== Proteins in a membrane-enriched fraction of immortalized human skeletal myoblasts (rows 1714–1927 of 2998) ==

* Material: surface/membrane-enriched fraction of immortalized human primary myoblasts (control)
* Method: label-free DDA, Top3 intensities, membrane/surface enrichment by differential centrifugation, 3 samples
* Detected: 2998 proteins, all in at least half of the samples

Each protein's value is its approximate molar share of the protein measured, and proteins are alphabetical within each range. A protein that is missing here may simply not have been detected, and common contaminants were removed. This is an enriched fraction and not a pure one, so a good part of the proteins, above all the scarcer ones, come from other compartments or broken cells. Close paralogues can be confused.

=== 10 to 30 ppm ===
* AAK1, AP2-associated protein kinase 1  usual location: cell membrane and membrane
* ABCB6, ATP-binding cassette sub-family B member 6  usual location: cell membrane and mitochondrion
* ABHD16A, Phosphatidylserine lipase ABHD16A  usual location: membrane
* ABI1, Abl interactor 1  usual location: cytoplasm and nucleus
* ACBD5, Acyl-CoA-binding domain-containing protein 5  usual location: peroxisome
* ADGRG6, Adhesion G-protein coupled receptor G6  usual location: cell membrane
* AFG3L2, Mitochondrial inner membrane m-AAA protease component AFG3L2  usual location: mitochondrion
* AGA, N(4)-(beta-N-acetylglucosaminyl)-L-asparaginase  usual location: lysosome
* AHNAK2, Protein AHNAK2  usual location: nucleus
* AHSA1, Activator of 90 kDa heat shock protein ATPase homolog 1  usual location: cytoplasm and cytosol
* AIFM1, Apoptosis-inducing factor 1, mitochondrial  usual location: mitochondrion and cytoplasm
* AK5, Adenylate kinase isoenzyme 5  usual location: cytoplasm
* ALDH18A1, Delta-1-pyrroline-5-carboxylate synthase  usual location: mitochondrion
* ALDH3A2, Aldehyde dehydrogenase family 3 member A2  usual location: microsome membrane and endoplasmic reticulum
* ANP32E, Acidic leucine-rich nuclear phosphoprotein 32 family member E  usual location: cytoplasm and nucleus
* AP1B1, AP-1 complex subunit beta-1  usual location: Golgi and cytoplasmic vesicle
* APOO, MICOS complex subunit MIC26  usual location: mitochondrion and secreted
* APRT, Adenine phosphoribosyltransferase  usual location: cytoplasm
* ARPC1B, Actin-related protein 2/3 complex subunit 1B  usual location: cytoplasm and cytoskeleton
* ARVCF, Splicing regulator ARVCF  usual location: cell junction and adherens junction
* ASAP1, Arf-GAP with SH3 domain, ANK repeat and PH domain-containing protein 1  usual location: cytoplasm and membrane
* B3GALT2, Beta-1,3-galactosyltransferase 2  usual location: Golgi
* B4GALT1, Beta-1,4-galactosyltransferase 1  usual location: Golgi and cell membrane
* CAMLG, Guided entry of tail-anchored proteins factor CAMLG  usual location: endoplasmic reticulum
* CAP2, Adenylyl cyclase-associated protein 2  usual location: cell membrane
* CCAR1, Cell division cycle and apoptosis regulator protein 1  usual location: cytoplasm and perinuclear region
* CDC42SE2, CDC42 small effector protein 2  usual location: cytoplasm and cytoskeleton
* CEPT1, Choline/ethanolaminephosphotransferase 1  usual location: endoplasmic reticulum and nucleus
* CFAP57, Cilia- and flagella-associated protein 57  usual location: cytoplasm and cytoskeleton
* CHCHD2/CHCHD2P9, Coiled-coil-helix-coiled-coil-helix domain-containing protein 2  usual location: nucleus and mitochondrion
* CHD4, Chromodomain-helicase-DNA-binding protein 4  usual location: nucleus and cytoplasm
* CHMP5, Charged multivesicular body protein 5  usual location: cytoplasm and cytosol
* CHPF2, Chondroitin sulfate glucuronyltransferase  usual location: Golgi
* CNEP1R1, Nuclear envelope phosphatase-regulatory subunit 1  usual location: nucleus and cytoplasm
* CNOT1, CCR4-NOT transcription complex subunit 1  usual location: cytoplasm and p-body
* COG8, Conserved oligomeric Golgi complex subunit 8  usual location: Golgi
* COPS7A, COP9 signalosome complex subunit 7a  usual location: cytoplasm and nucleus
* COX20, Cytochrome c oxidase assembly protein COX20, mitochondrial  usual location: mitochondrion
* CRELD1, Protein disulfide isomerase CRELD1  usual location: membrane
* CROCC, Rootletin  usual location: cytoplasm and cytoskeleton
* CTDSP1, Carboxy-terminal domain RNA polymerase II polypeptide A small phosphatase 1  usual location: nucleus
* CTSA, Lysosomal protective protein  usual location: lysosome
* CTTN, Src substrate cortactin  usual location: cytoplasm and cytoskeleton
* CYRIB, CYFIP-related Rac1 interactor B  usual location: membrane and mitochondrion
* DBN1, Drebrin  usual location: cytoplasm and cell projection
* DCTN2, Dynactin subunit 2  usual location: cytoplasm and cytoskeleton
* DDX21, Nucleolar RNA helicase 2  usual location: nucleus and nucleolus
* DECR2, Peroxisomal 2,4-dienoyl-CoA reductase [(3E)-enoyl-CoA-producing]  usual location: peroxisome
* DEK, Protein DEK  usual location: nucleus
* DLST, Dihydrolipoyllysine-residue succinyltransferase component of 2-oxoglutarate dehydrogenase complex, mitochondrial  usual location: mitochondrion and nucleus
* DNAH6, Dynein axonemal heavy chain 6  usual location: cytoplasm and cytoskeleton
* DNAJB14, DnaJ homolog subfamily B member 14  usual location: endoplasmic reticulum and nucleus
* DNMBP, Dynamin-binding protein  usual location: cytoplasm and Golgi
* DPYSL2, Dihydropyrimidinase-related protein 2  usual location: cytoplasm and cytosol
* DUSP3, Dual specificity protein phosphatase 3  usual location: nucleus and cytoplasm
* DYNLL2, Dynein light chain 2, cytoplasmic  usual location: cytoplasm and cytoskeleton
* ECD, Protein ecdysoneless homolog  usual location: cytoplasm and nucleus
* EFNB2, Ephrin-B2  usual location: cell membrane and cell junction
* EIF2AK2, Interferon-induced, double-stranded RNA-activated protein kinase  usual location: cytoplasm and nucleus
* EIF2B4, Translation initiation factor eIF2B subunit delta  usual location: cytoplasm and cytosol
* EIF2S2, Eukaryotic translation initiation factor 2 subunit 2  usual location: cytoplasm and cytosol
* EIF4B, Eukaryotic translation initiation factor 4B
* EIF5A/EIF5AL1, Eukaryotic translation initiation factor 5A-1  usual location: cytoplasm and nucleus
* EMP3, Epithelial membrane protein 3  usual location: membrane
* EPG5, Ectopic P granules protein 5 homolog  usual location: cytoplasm and perinuclear region
* ERLEC1, Endoplasmic reticulum lectin 1  usual location: endoplasmic reticulum
* ETF1, Eukaryotic peptide chain release factor subunit 1  usual location: cytoplasm
* EXOC7, Exocyst complex component 7  usual location: cytoplasm and cytosol
* EXOSC6, Exosome complex component MTR3  usual location: cytoplasm and nucleus
* EXTL2, Exostosin-like 2  usual location: endoplasmic reticulum and secreted
* FAM162A, Protein FAM162A  usual location: mitochondrion
* FAM8A1, Protein FAM8A1  usual location: membrane
* FYTTD1, UAP56-interacting factor  usual location: nucleus and nucleoplasm
* FZD6, Frizzled-6  usual location: membrane and cell membrane
* GDE1, Glycerophosphodiester phosphodiesterase 1  usual location: cell membrane and cytoplasmic vesicle membrane
* GLRX3, Glutaredoxin-3  usual location: cytoplasm and cytosol
* GOLGB1, Golgin subfamily B member 1  usual location: Golgi
* GPD2, Glycerol-3-phosphate dehydrogenase, mitochondrial  usual location: mitochondrion
* GULP1, PTB domain-containing engulfment adapter protein 1  usual location: cytoplasm
* HECTD1, E3 ubiquitin-protein ligase HECTD1
* HFE, Hereditary hemochromatosis protein  usual location: cell membrane
* HMGB2, High mobility group protein B2  usual location: nucleus and chromosome
* HNRNPD, Heterogeneous nuclear ribonucleoprotein D0  usual location: nucleus and cytoplasm
* HSD17B11, Estradiol 17-beta-dehydrogenase 11  usual location: endoplasmic reticulum and lipid droplet
* HSPA9, Stress-70 protein, mitochondrial  usual location: mitochondrion and nucleus
* IFI16, Gamma-interferon-inducible protein 16  usual location: nucleus and cytoplasm
* IL13RA1, Interleukin-13 receptor subunit alpha-1  usual location: membrane
* KARS1, Lysine--tRNA ligase  usual location: cytoplasm and cytosol
* KDELR3, ER lumen protein-retaining receptor 3  usual location: endoplasmic reticulum and Golgi
* KIF1B, Kinesin-like protein KIF1B  usual location: cytoplasm and cytoskeleton
* KPNA6, Importin subunit alpha-7
* LCLAT1, Lysocardiolipin acyltransferase 1  usual location: endoplasmic reticulum
* LIMS1, LIM and senescent cell antigen-like-containing domain protein 1  usual location: cell junction and focal adhesion
* LMAN2L, VIP36-like protein  usual location: endoplasmic reticulum and Golgi
* LMBRD2, G-protein coupled receptor-associated protein LMBRD2  usual location: cell membrane
* LRRC8D, Volume-regulated anion channel subunit LRRC8D  usual location: cell membrane and endoplasmic reticulum
* LTBR, Tumor necrosis factor receptor superfamily member 3  usual location: membrane
* MAN2B1, Lysosomal alpha-mannosidase  usual location: lysosome
* MCM6, DNA replication licensing factor MCM6  usual location: nucleus and chromosome
* MFN2, Mitofusin-2  usual location: mitochondrion
* MRAS, Ras-related protein M-Ras  usual location: cell membrane
* MRPL47, Large ribosomal subunit protein uL29m  usual location: mitochondrion
* MRPS5, Small ribosomal subunit protein uS5m  usual location: mitochondrion
* MT-ATP8, ATP synthase F(0) complex subunit 8  usual location: mitochondrion
* MT-CO1, Cytochrome c oxidase subunit 1  usual location: mitochondrion
* MYL1, Myosin light chain 1/3, skeletal muscle isoform
* MYL4, Myosin light chain 4
* NAA10, N-alpha-acetyltransferase 10  usual location: cytoplasm and nucleus
* NDUFA13, NADH dehydrogenase [ubiquinone] 1 alpha subcomplex subunit 13  usual location: mitochondrion and nucleus
* NDUFA6, NADH dehydrogenase [ubiquinone] 1 alpha subcomplex subunit 6  usual location: mitochondrion
* NDUFA7, NADH dehydrogenase [ubiquinone] 1 alpha subcomplex subunit 7  usual location: mitochondrion
* NDUFA9, NADH dehydrogenase [ubiquinone] 1 alpha subcomplex subunit 9, mitochondrial  usual location: mitochondrion
* NDUFB10, NADH dehydrogenase [ubiquinone] 1 beta subcomplex subunit 10  usual location: mitochondrion
* NDUFB11, NADH dehydrogenase [ubiquinone] 1 beta subcomplex subunit 11, mitochondrial  usual location: mitochondrion
* NDUFS2, NADH dehydrogenase [ubiquinone] iron-sulfur protein 2, mitochondrial  usual location: mitochondrion
* ODR4, Protein odr-4 homolog  usual location: membrane
* OLA1, Obg-like ATPase 1  usual location: cytoplasm and nucleus
* OSBP, Oxysterol-binding protein 1  usual location: cytoplasm and cytosol
* P3H3, Prolyl 3-hydroxylase 3  usual location: endoplasmic reticulum
* PALM, Paralemmin-1  usual location: cell membrane and cell projection
* PCDH18, Protocadherin-18  usual location: cell membrane
* PCDHB2, Protocadherin beta-2  usual location: cell membrane
* PCDHB8/PCDHB10, Protocadherin beta-8  usual location: cell membrane
* PIP4K2A, Phosphatidylinositol 5-phosphate 4-kinase type-2 alpha  usual location: cell membrane and nucleus
* PLBD2, Putative phospholipase B-like 2  usual location: lysosome
* PLEKHB2, Pleckstrin homology domain-containing family B member 2  usual location: recycling endosome membrane
* PLPP1, Phospholipid phosphatase 1  usual location: cell membrane and apical cell membrane
* PLXND1, Plexin-D1  usual location: cell membrane and cell projection
* PML, Protein PML  usual location: nucleus and nucleoplasm
* PPP1CB, Serine/threonine-protein phosphatase PP1-beta catalytic subunit  usual location: cytoplasm and nucleus
* PPP1CC, Serine/threonine-protein phosphatase PP1-gamma catalytic subunit  usual location: cytoplasm and nucleus
* PRDX4, Peroxiredoxin-4  usual location: cytoplasm and endoplasmic reticulum
* PSMA2, Proteasome subunit alpha type-2  usual location: cytoplasm and nucleus
* PSMC4, 26S proteasome regulatory subunit 6B  usual location: cytoplasm and nucleus
* PSMC5, 26S proteasome regulatory subunit 8  usual location: cytoplasm and nucleus
* PSMD4, 26S proteasome non-ATPase regulatory subunit 4
* PSMD6, 26S proteasome non-ATPase regulatory subunit 6
* PTP4A2, Protein tyrosine phosphatase type IVA 2  usual location: cell membrane and early endosome
* PXDN, Peroxidasin homolog  usual location: secreted and extracellular space
* PYCR2, Pyrroline-5-carboxylate reductase 2  usual location: cytoplasm and mitochondrion
* RAB29, Ras-related protein Rab-7L1  usual location: cell membrane and cytoplasm
* RAB30, Ras-related protein Rab-30  usual location: membrane and Golgi
* RAF1, RAF proto-oncogene serine/threonine-protein kinase  usual location: cytoplasm and cell membrane
* RAI14, Ankycorbin  usual location: cytoplasm and cytoskeleton
* RANBP2, E3 SUMO-protein ligase RanBP2  usual location: nucleus and nuclear pore complex
* RARS1, Arginine--tRNA ligase, cytoplasmic  usual location: cytoplasm and cytosol
* REEP3, Receptor expression-enhancing protein 3  usual location: endoplasmic reticulum
* RPL26L1, Ribosomal protein uL24-like
* RPL39P5/RPL39, Putative ribosomal protein eL39-like 5
* RSPRY1, RING finger and SPRY domain-containing protein 1  usual location: secreted
* RUVBL2, RuvB-like 2  usual location: nucleus and nucleoplasm
* S100A4, Protein S100-A4  usual location: secreted and nucleus
* SCARF2, Scavenger receptor class F member 2  usual location: membrane
* SCYL2, SCY1-like protein 2  usual location: cytoplasmic vesicle and clathrin-coated vesicle
* SDF2, Stromal cell-derived factor 2  usual location: secreted
* SEC24A, Protein transport protein Sec24A  usual location: cytoplasmic vesicle and copii-coated vesicle membrane
* SELENOS, Selenoprotein S  usual location: endoplasmic reticulum and cytoplasm
* SENP3, Sentrin-specific protease 3  usual location: nucleus and nucleolus
* SGMS2, Phosphatidylcholine:ceramide cholinephosphotransferase 2  usual location: cell membrane and Golgi
* SGPP1, Sphingosine-1-phosphate phosphatase 1  usual location: endoplasmic reticulum and cell membrane
* SH3BGRL3, SH3 domain-binding glutamic acid-rich-like protein 3  usual location: cytoplasm and cytosol
* SH3PXD2B, SH3 and PX domain-containing protein 2B  usual location: cytoplasm and cell projection
* SHISA2, Protein shisa-2 homolog  usual location: endoplasmic reticulum
* SLC27A1, Long-chain fatty acid transport protein 1  usual location: cell membrane and endomembrane system
* SLC43A3, Equilibrative nucleobase transporter 1  usual location: basolateral cell membrane
* SLC6A6, Sodium- and chloride-dependent taurine transporter  usual location: cell membrane
* SLC7A2, Cationic amino acid transporter 2  usual location: cell membrane
* SLC7A6, Y+L amino acid transporter 2  usual location: cell membrane
* SMAD3/SMAD9, Mothers against decapentaplegic homolog 3  usual location: cytoplasm and nucleus
* SMCHD1, Structural maintenance of chromosomes flexible hinge domain-containing protein 1  usual location: chromosome
* SMURF2, E3 ubiquitin-protein ligase SMURF2  usual location: nucleus and cytoplasm
* SNAPIN, SNARE-associated protein Snapin  usual location: membrane and cytoplasm
* SNRPB2, U2 small nuclear ribonucleoprotein B''  usual location: nucleus
* SNU13, NHP2-like protein 1  usual location: nucleus and nucleolus
* SNX8, Sorting nexin-8  usual location: early endosome membrane
* SRP14, Signal recognition particle 14 kDa protein  usual location: cytoplasm
* SRRM2, Serine/arginine repetitive matrix protein 2  usual location: nucleus
* SRRT, Serrate RNA effector molecule homolog  usual location: nucleus and nucleoplasm
* SSR2, Translocon-associated protein subunit beta  usual location: endoplasmic reticulum
* STARD3NL, STARD3 N-terminal-like protein  usual location: late endosome membrane
* STAU2, Double-stranded RNA-binding protein Staufen homolog 2  usual location: cytoplasm and nucleus
* SYNE1, Nesprin-1  usual location: nucleus and cytoplasm
* SYNGR2, Synaptogyrin-2  usual location: cytoplasmic vesicle membrane and cytoplasmic vesicle
* SYVN1, E3 ubiquitin-protein ligase synoviolin  usual location: endoplasmic reticulum
* TAOK1, Serine/threonine-protein kinase TAO1  usual location: cytoplasm
* TAP2, Antigen peptide transporter 2  usual location: endoplasmic reticulum
* TEX10, Testis-expressed protein 10  usual location: nucleus and nucleoplasm
* THEM6, Protein THEM6  usual location: secreted
* TIMP2, Metalloproteinase inhibitor 2  usual location: secreted
* TM7SF3, Transmembrane 7 superfamily member 3  usual location: cell membrane
* TMEM222, Transmembrane protein 222  usual location: membrane and cell projection
* TMEM248, Transmembrane protein 248  usual location: membrane
* TMEM50A, Transmembrane protein 50A  usual location: membrane
* TMEM63B, Mechanosensitive cation channel TMEM63B  usual location: cell membrane and endoplasmic reticulum
* TMEM98, Transmembrane protein 98  usual location: cell membrane and secreted
* TMEM9B, Transmembrane protein 9B  usual location: lysosome and early endosome membrane
* TMT1B, Thiol S-methyltransferase TMT1B  usual location: endoplasmic reticulum and lipid droplet
* TNNC1, Troponin C, slow skeletal and cardiac muscles
* TNNT2, Troponin T, cardiac muscle
* TPP2, Tripeptidyl-peptidase 2  usual location: cytoplasm and nucleus
* TRAPPC3, Trafficking protein particle complex subunit 3  usual location: Golgi and endoplasmic reticulum
* TRAPPC5, Trafficking protein particle complex subunit 5  usual location: Golgi and endoplasmic reticulum
* TRIM32, E3 ubiquitin-protein ligase TRIM32  usual location: cytoplasm and mitochondrion
* TSPO, Translocator protein  usual location: mitochondrion
* TXNDC9, Thioredoxin domain-containing protein 9  usual location: cytoplasm and nucleus
* UBE2G2, Ubiquitin-conjugating enzyme E2 G2  usual location: endoplasmic reticulum and lipid droplet
* UBE2N, Ubiquitin-conjugating enzyme E2 N  usual location: nucleus and cytoplasm
* UBE3C, Ubiquitin-protein ligase E3C
* UBTD2, Ubiquitin domain-containing protein 2  usual location: cytoplasm
* UQCR10, Cytochrome b-c1 complex subunit 9  usual location: mitochondrion
* UQCRQ, Cytochrome b-c1 complex subunit 8  usual location: mitochondrion
* VMA12, Vacuolar ATPase assembly protein VMA12  usual location: cytoplasmic vesicle and copi-coated vesicle membrane
* VPS35L, VPS35 endosomal protein-sorting factor-like  usual location: membrane and endosome
* YME1L1, ATP-dependent zinc metalloprotease YME1L1  usual location: mitochondrion